**NXF1, Nuclear RNA export factor 1, Gallus gallus**

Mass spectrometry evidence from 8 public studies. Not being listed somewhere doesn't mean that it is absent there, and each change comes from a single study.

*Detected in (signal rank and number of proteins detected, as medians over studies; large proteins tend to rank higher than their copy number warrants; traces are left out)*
- bursa of Fabricius (Gallus gallus with Reticuloendotheliosis virus); no. 870 of 5600 (1 study)
- DT40 cells; no. 1200 of 4100 (1 study)
- embryonic fibroblasts; no. 1200 of 2300 (1 study)
- chondrogenic micromass culture; no. 1900 of 5900 (1 study)
- midbrain; no. 1900 of 5800 (1 study)
- liver; no. 2600 of 5300 (1 study)
- brain; no. 3000 of 6300 (1 study)

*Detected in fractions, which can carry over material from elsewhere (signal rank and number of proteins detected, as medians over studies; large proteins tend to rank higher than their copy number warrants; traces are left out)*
- DT40 cells, chromatin; no. 900 of 4200 (1 study)

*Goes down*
- day 15 vs day 1 of chondrogenic culture — chondrogenic micromass cultures from chicken embryonic limb bud chondroprogenitor cells — 2.9x (n=3)
- day 6 vs day 1 of chondrogenic culture — chondrogenic micromass cultures from chicken embryonic limb bud chondroprogenitor cells — 2.1x (n=3)

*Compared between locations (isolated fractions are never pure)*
- migrasomes (collagen) vs cell body — Gallus gallus embryo cells — 1.9x lower (n=3)
- migrasomes (trypsin) vs cell body — Gallus gallus embryo cells — 1.5x lower (n=2)